**Homo sapiens PEBP1 – Phosphatidylethanolamine-binding protein 1 (entries 1 to 294 of 1472)**

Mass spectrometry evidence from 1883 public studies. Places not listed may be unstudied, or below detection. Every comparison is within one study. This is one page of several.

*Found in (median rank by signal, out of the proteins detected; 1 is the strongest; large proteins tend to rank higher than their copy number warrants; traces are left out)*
  motor cortex: #5 of 3000 (1 study)
  perirhinal cortex: #7 of 4900 (1 study)
  CA1 region of hippocampus: #13 of 5300 (1 study)
  chronic lymphocytic leukemia cells: #12 of 3800 (3 studies, 7 to 40)
  primary hepatocytes: #15 of 4900 (3 studies, 10 to 17)
  entorhinal cortex: #16 of 4800 (1 study)
  telencephalic organoids: #18 of 5900 (1 study)
  K029A cells: #20 of 6600 (1 study)
  medulloblastoma: #24 of 7700 (2 studies, 24 to 25)
  lymph node: #14 of 2000 (1 study)
  adrenal medulla: #16 of 2400 (1 study)
  medulloblastoma tumor: #30 of 8300 (1 study)
  Merkel cell carcinoma xenograft tumor (Homo sapiens with Mus musculus): #35 of 11000 (1 study)
  cerebral cortex: #23 of 4600 (6 studies, 8 to 100)
  mammary xenograft tumor (Homo sapiens with Mus musculus): #31 of 8100 (1 study)
  double-positive cells: #27 of 5800 (1 study)
  neurons: #27 of 5800 (1 study)
  hepatocytes: #22 of 3500 (7 studies, 10 to 110)
  VL-17A cells: #29 of 6100 (1 study)
  anterior lens capsule: #28 of 5500 (1 study)
  skin mast cells: #22 of 2900 (1 study)
  cerebellum: #26 of 3700 (5 studies, 8 to 240)
  C3A cells: #25 of 3400 (1 study)
  liver: #30 of 4700 (21 studies, middle half 20 to 81)
  olfactory bulb: #24 of 3000 (2 studies, 21 to 28)
  dorsolateral prefrontal cortex: #24 of 2800 (1 study)
  iPSC-derived dopaminergic neurons: #43 of 8800 (1 study)
  hippocampus: #30 of 4100 (4 studies, 14 to 66)
  brainstem: #31 of 4000 (1 study)
  imBMEP-A cells: #29 of 3500 (1 study)
  hepatocyte spheroids: #28 of 3200 (3 studies, 14 to 37)
  adipose tissue mast cells: #27 of 3000 (1 study)
  pancreatic islets: #35 of 4700 (3 studies, 24 to 200)
  hippocampal graft (Homo sapiens with Mus musculus): #45 of 7600 (1 study)
  HepG2 cells: #42 of 5700 (22 studies, middle half 24 to 120)
  exocrine pancreas: #44 of 5800 (2 studies, 39 to 48)
  medulla oblongata: #31 of 2900 (1 study)
  high-grade glioma: #35 of 3500 (2 studies, 22 to 48)
  2-cell embryo: #48 of 6100 (1 study)
  germinal vesicle oocytes: #48 of 6000 (1 study)
  iPSC-derived midbrain dopaminergic neurons: #52 of 6800 (2 studies, 24 to 79)
  kidney: #33 of 2700 (10 studies, middle half 21 to 88)
  IMR-32 cells: #36 of 3200 (1 study)
  glioblastoma tumor: #36 of 3100 (1 study)
  white matter: #29 of 2000 (6 studies, 18 to 280)
  frontal cortex: #38 of 3500 (6 studies, 9 to 180)
  BeWo b30 cells: #42 of 4000 (1 study)
  soleus muscle: #46 of 4700 (2 studies, 37 to 54)
  mobilized peripheral blood CD34+ cells: #62 of 8300 (1 study)
  right ventricle myocardium: #36 of 2600 (1 study)
  differentiated neurons: #40 of 3200 (1 study)
  thyroid gland: #47 of 4000 (3 studies, 17 to 61)
  prostate tumor orthograft (Homo sapiens with Mus musculus): #41 of 3000 (1 study)
  SU-DIPGXIII cells: #39 of 2600 (1 study)
  prostate cancer organoids: #65 of 7100 (1 study)
  microglia: #66 of 7200 (1 study)
  temporal lobe: #48 of 3800 (1 study)
  neural retina: #23 of 810 (1 study)
  HepAD38 cells: #54 of 4400 (1 study)
  occipital cortex: #52 of 3800 (1 study)
  kidney cortex: #58 of 4600 (2 studies, 19 to 96)
  SW1463 cells: #79 of 8600 (1 study)
  iPSC-derived retinal pigment epithelium: #77 of 7600 (1 study)
  parietal cortex: #54 of 3700 (1 study)
  substantia nigra: #50 of 3200 (4 studies, 16 to 69)
  B-ALL cells: #38 of 1800 (1 study)
  brain: #56 of 3800 (7 studies, 3 to 82)
  HepaRG cells: #43 of 2200 (3 studies, 17 to 60)
  ovary: #55 of 3600 (2 studies, 51 to 59)
  dermal interstitial fluid: #33 of 1300 (1 study)
  LS180 cells: #98 of 11000 (1 study)
  type 1 skeletal muscle fibers: #41 of 1900 (1 study)
  jejunal enterocytes: #77 of 6200 (1 study)
  pancreas: #50 of 2600 (7 studies, 16 to 140)
  pluripotent stem cells: #74 of 5600 (1 study)
  hematopoietic stem cells: #58 of 3500 (1 study)
  thyroid: #44 of 1900 (3 studies, 8 to 48)
  liver metastasis: #84 of 7000 (1 study)
  naive T cells: #74 of 5400 (1 study)
  retina: #65 of 4100 (2 studies, 49 to 81)
  type 2 skeletal muscle fibers: #45 of 1900 (1 study)
  patient-derived glioblastoma cells: #66 of 4100 (1 study)
  adrenal gland: #82 of 6300 (3 studies, 16 to 170)
  NT2-D1 cells: #72 of 4800 (1 study)
  LUHMES cells: #72 of 4700 (2 studies, 66 to 77)
  trigeminal ganglion: #50 of 2300 (1 study)
  blastocyst: #80 of 5800 (1 study)
  MNT-1 cells: #82 of 5800 (2 studies, 42 to 120)
  hepatic progenitor cells: #63 of 3400 (1 study)
  memory T cells: #81 of 5500 (1 study)
  colon cancer cells: #87 of 6100 (1 study)
  cortical neurons: #53 of 2200 (1 study)
  HCC1937 cells: #73 of 4100 (1 study)
  skin tumor: #68 of 3500 (2 studies, 59 to 77)
  leukemic stem/progenitor cells: #100 of 7800 (1 study)
  KCNR cells: #110 of 8700 (1 study)
  Ewing sarcoma cells: #100 of 7300 (1 study)
  dental pulp stem cells: #79 of 4400 (1 study)
  alveolar type 2 epithelial cells: #61 of 2600 (1 study)
  KG-1a cells: #93 of 6000 (1 study)
  MAST109 cells: #110 of 8700 (1 study)
  brain organoids (Homo sapiens with Oropouche virus): #88 of 5200 (1 study)
  SK-N-BE(2)-C cells: #84 of 4700 (1 study)
  22Rv1 cells: #88 of 5100 (9 studies, middle half 45 to 250)
  cerebral organoids: #91 of 5400 (9 studies, middle half 76 to 130)
  ovarian tumor: #110 of 7300 (3 studies, 78 to 190)
  kidney tubules: #90 of 5000 (1 study)
  kidney organoids: #80 of 3800 (2 studies, 45 to 110)
  VCaP cells: #100 of 6300 (2 studies, 76 to 130)
  melanoma tumor: #67 of 2700 (1 study)
  Mast97 cells: #120 of 8700 (1 study)
  KM12SM cells: #110 of 6700 (1 study)
  bile: #60 of 2000 (2 studies, 55 to 65)
  induced neurons: #100 of 5900 (5 studies, 36 to 790)
  TT cells: #120 of 8100 (1 study)
  EBC-1 cells: #100 of 5000 (2 studies)
  SK-MEL-239 cells: #97 of 4700 (1 study)
  iPSC-derived neurons: #120 of 6800 (6 studies, 80 to 460)
  hepatocyte-like cells: #82 of 3300 (1 study)
  frontal lobe: #78 of 3000 (1 study)
  T-REx-293 cells: #120 of 7100 (2 studies, 95 to 150)
  LX-2 cells: #120 of 7300 (2 studies, 110 to 140)
  teratoma: #86 of 3400 (1 study)
  femoral artery: #89 of 3600 (1 study)
  synovial fibroblasts: #94 of 4100 (2 studies, 70 to 120)
  CD8+ T cell clones: #79 of 2800 (1 study)
  OMM2.5 cells: #86 of 3400 (1 study)
  EOL-1 cells: #110 of 5900 (1 study)
  HGEK-16 gingival keratinocytes (Homo sapiens with Aggregatibacter aphrophilus with Aggregatibacter actinomycetemcomitans): #86 of 3300 (1 study)
  Kasumi-1 cells: #100 of 4500 (3 studies, 42 to 110)
  sensorimotor cortex: #85 of 3200 (1 study)
  cartilage chondrocytes: #84 of 3100 (1 study)
  neural progenitor cells: #120 of 5700 (5 studies, 38 to 140)
  thymus: #84 of 3100 (1 study)
  kidney tubulointerstitium: #130 of 6800 (1 study)
  heart left ventricle: #85 of 3100 (5 studies, 61 to 280)
  interventricular septum: #110 of 5400 (1 study)
  duodenum: #56 of 1300 (2 studies, 45 to 67)
  semen: #54 of 1300 (2 studies, 42 to 67)
  myocardium: #82 of 2800 (1 study)
  MDA-MB-415 cells: #98 of 4000 (1 study)
  amygdala: #64 of 1700 (1 study)
  A549-ACE2 cells (Homo sapiens with Severe acute respiratory syndrome-related coronavirus): #120 of 5700 (1 study)
  left ventricle: #110 of 5000 (5 studies, 82 to 160)
  premotor cortex: #95 of 3700 (1 study)
  retinal pigment epithelium: #130 of 7100 (1 study)
  iPSC-derived cortical neurons: #120 of 5500 (2 studies, 68 to 170)
  cortical plate: #81 of 2600 (1 study)
  CD4+CCR6+ T cells: #110 of 5000 (1 study)
  CaOV3 cells: #110 of 5000 (1 study)
  Huh7 cells (Homo sapiens with Poliovirus): #68 of 1800 (1 study)
  prostate: #81 of 2500 (5 studies, 56 to 130)
  seminal plasma: #45 of 780 (1 study)
  jejunal mucosa: #130 of 6400 (1 study)
  paraganglioma: #96 of 3500 (1 study)
  HGEK-16 gingival keratinocytes: #91 of 3100 (1 study)
  conventional CD4+ T cells: #90 of 3000 (1 study)
  urinary bladder: #92 of 3100 (2 studies, 49 to 140)
  HD-MB03 cells: #110 of 4300 (2 studies, 90 to 130)
  gingival fibroblasts (Homo sapiens with Human alphaherpesvirus 1): #120 of 5200 (1 study)
  IGROV1 cells: #120 of 5200 (1 study)
  middle temporal gyrus: #96 of 3200 (1 study)
  LNCaP cells: #120 of 5000 (8 studies, middle half 56 to 190)
  RS4;11 cells: #130 of 5800 (1 study)
  HEK293A cells: #110 of 4400 (1 study)
  exocrine pancreas parenchyma: #84 of 2500 (1 study)
  regulatory T cells: #95 of 3100 (1 study)
  ChiPS4 cells: #110 of 3900 (1 study)
  naive B cells: #98 of 3300 (2 studies, 38 to 160)
  NB4 cells: #120 of 4900 (2 studies)
  LM3 cells: #120 of 5300 (1 study)
  neuroepithelial stem cells: #99 of 3200 (1 study)
  tear fluid and conjunctival cells: #58 of 1100 (1 study)
  dental pulp: #52 of 870 (1 study)
  Huh7 xenograft tumor (Homo sapiens with Mus musculus): #120 of 4400 (1 study)
  articular cartilage: #110 of 3800 (2 studies, 95 to 120)
  glioblastoma: #100 of 3400 (8 studies, middle half 50 to 210)
  KMS-34 cells: #120 of 4700 (1 study)
  left atrium: #130 of 5300 (1 study)
  skeletal muscle: #83 of 2100 (17 studies, middle half 65 to 97)
  thoracic aorta: #150 of 6800 (1 study)
  NT2 cells: #140 of 6100 (2 studies, 120 to 160)
  OPM-2 cells: #160 of 8100 (1 study)
  Huh-7 Lunet cells: #94 of 2700 (1 study)
  KM12C cells: #150 of 6800 (1 study)
  tonsil: #110 of 3600 (2 studies, 95 to 120)
  cerebellar cortex: #62 of 1100 (2 studies, 8 to 120)
  BE(2)-C cells: #130 of 5400 (2 studies, 45 to 220)
  differentiated neural progenitor cells: #140 of 5900 (1 study)
  colorectal cancer organoids: #120 of 4600 (4 studies, 72 to 590)
  seminal vesicle: #79 of 1800 (1 study)
  epiretinal membrane: #63 of 1200 (1 study)
  glioma stem cells: #160 of 7000 (3 studies, 140 to 290)
  amnion: #86 of 2100 (1 study)
  pancreatic β-like cell spheroids: #91 of 2400 (1 study)
  articular chondrocytes: #120 of 4000 (2 studies, 93 to 140)
  pluripotent stem cell-derived neurons: #120 of 4100 (1 study)
  HGEK-16 gingival keratinocytes (Homo sapiens with Aggregatibacter aphrophilus): #110 of 3300 (1 study)
  trophectoderm-like cells: #180 of 8600 (1 study)
  ileum: #110 of 3500 (1 study)
  ACH-3P cells: #97 of 2600 (1 study)
  SK-N-BE(2) cells: #150 of 6600 (2 studies, 100 to 210)
  peripheral blood leukocytes: #120 of 4100 (1 study)
  ALL-SIL cells: #110 of 3300 (1 study)
  trophoblast stem cells: #140 of 5200 (2 studies, 100 to 180)
  MV4-11 cells: #150 of 6300 (6 studies, 130 to 230)
  Huh7 cells (Homo sapiens with Zika virus): #82 of 1800 (1 study)
  CD3+ T cells: #110 of 3100 (1 study)
  stratum corneum: #84 of 1800 (2 studies, 69 to 98)
  HGEK-16 gingival keratinocytes (Homo sapiens with Aggregatibacter actinomycetemcomitans): #110 of 3300 (1 study)
  CD34+ bone marrow cells: #130 of 4100 (1 study)
  H292 cells: #81 of 1700 (1 study)
  OVSAHO cells: #140 of 5000 (1 study)
  skeletal muscle fibers: #93 of 2200 (7 studies, 63 to 540)
  stem cell-derived cardiomyocyte aggregates: #130 of 4000 (1 study)
  intrahepatic cholangiocarcinoma cell lines: #100 of 2700 (1 study)
  endometrium: #130 of 4000 (1 study)
  RCC4 cells: #160 of 6300 (1 study)
  LNCaP AI cells: #170 of 6700 (1 study)
  QBI-293 cells: #170 of 7000 (1 study)
  sweat: #62 of 920 (2 studies, 59 to 65)
  iPSC-derived midbrain progenitor cells: #170 of 6700 (1 study)
  UPMM3 cells: #120 of 3200 (1 study)
  epidermal keratinocytes: #100 of 2600 (2 studies, 87 to 120)
  infrarenal aorta: #100 of 2300 (1 study)
  induced pluripotent stem cells: #170 of 7000 (20 studies, middle half 140 to 280)
  pancreatic neuroendocrine neoplasm: #170 of 7000 (1 study)
  pancreatic cancer cells: #160 of 6300 (3 studies, 77 to 960)
  terminal ileum: #81 of 1500 (1 study)
  Purkinje cells: #120 of 3400 (1 study)
  BLM cells: #180 of 7700 (1 study)
  colon mucosa: #130 of 3700 (4 studies, 110 to 180)
  right atrial appendage: #130 of 3900 (1 study)
  dentate gyrus: #150 of 4900 (1 study)
  neural stem cells: #190 of 8400 (2 studies, 120 to 270)
  neural stem cell spheroids: #110 of 2600 (1 study)
  HAP1 cells: #180 of 7000 (12 studies, middle half 140 to 570)
  tumor interstitial fluid: #78 of 1400 (2 studies, 47 to 110)
  SaOS-2 cells: #160 of 5400 (2 studies)
  Hs68 cells: #72 of 1200 (1 study)
  SW48 cells: #120 of 3400 (1 study)
  ReN-derived astrocytes: #100 of 2300 (1 study)
  lens: #64 of 880 (2 studies, 29 to 99)
  melanoma: #180 of 7300 (3 studies, 80 to 540)
  OVCAR-8 cells: #170 of 6000 (3 studies, 110 to 320)
  nasal epithelium ALI culture: #140 of 4300 (1 study)
  lymphoma cell lines: #210 of 9100 (1 study)
  lentoid bodies: #200 of 8700 (1 study)
  BT-474 cells: #170 of 5800 (4 studies, 28 to 950)
  left ventricle myocardium: #110 of 2700 (3 studies, 44 to 200)
  Flp-In 293 cells: #190 of 7700 (1 study)
  meninges: #120 of 2800 (2 studies, 82 to 150)
  iPSC-derived cardiomyocyte differentiation culture: #140 of 4400 (1 study)
  umbilical cord blood: #100 of 2200 (1 study)
  skin organoid epidermis: #190 of 7100 (1 study)
  MCF7 cells: #140 of 4100 (38 studies, middle half 69 to 230)
  CD34+ hematopoietic stem/progenitor cells: #190 of 7000 (1 study)
  AsPC-1 cells: #140 of 4000 (3 studies, 110 to 160)
  testicular peritubular cells: #110 of 2600 (2 studies, 96 to 130)
  intestinal organoid monolayers (Homo sapiens with microbial community): #180 of 6300 (1 study)
  brainstem organoids: #120 of 3000 (1 study)
  COR-L24 cells: #210 of 8500 (1 study)
  prefrontal cortex: #92 of 1600 (3 studies, 10 to 140)
  heart: #110 of 2400 (6 studies, 61 to 300)
  epidermis of skin equivalent: #140 of 3700 (1 study)
  PeTa cells: #140 of 3700 (1 study)
  mesangial cells: #190 of 6800 (1 study)
  SK-OV-3 cells: #130 of 3400 (6 studies, 47 to 210)
  olfactory mucosa: #130 of 3300 (1 study)
  subcutaneous adipose tissue: #130 of 3100 (4 studies, 44 to 960)
  nasal epithelium ALI culture (Homo sapiens with Severe acute respiratory syndrome coronavirus 2): #150 of 4300 (1 study)
  skull bone marrow: #150 of 4300 (1 study)
  HUVEC-CS cells: #180 of 5900 (1 study)
  induced regulatory T cells: #140 of 3500 (1 study)
  mature monocyte-derived dendritic cells: #140 of 3800 (1 study)
  KG-1 cells: #180 of 6000 (1 study)
  U251 cells: #170 of 5400 (3 studies, 130 to 210)
  anus: #120 of 2600 (1 study)
  ascending colon: #110 of 2300 (1 study)
  rectal cancer: #150 of 4000 (1 study)
  ME-1 cells: #180 of 5800 (1 study)
  PANC-1 and stellate cell co-culture: #110 of 2200 (1 study)
  Huh1 cells: #180 of 5900 (2 studies, 20 to 340)
  tear fluid: #110 of 2100 (8 studies, middle half 61 to 120)
  cardiac organoids: #170 of 5200 (2 studies, 70 to 280)
  astrocytes: #150 of 4000 (3 studies, 120 to 680)
  HMy2.C1R cells: #210 of 7700 (1 study)
  A2780 cells: #190 of 6100 (4 studies, 140 to 270)
  air-liquid interface bronchial epithelial cultures (Homo sapiens with Rhinovirus C): #110 of 1900 (1 study)
  colon goblet cells: #200 of 6800 (1 study)
  1321N1 cells: #260 of 11000 (1 study)
  peripheral blood mononuclear cells: #190 of 5900 (5 studies, 50 to 430)
  monocyte-derived mature dendritic cells: #150 of 3900 (1 study)
  lung: #140 of 3200 (10 studies, middle half 88 to 150)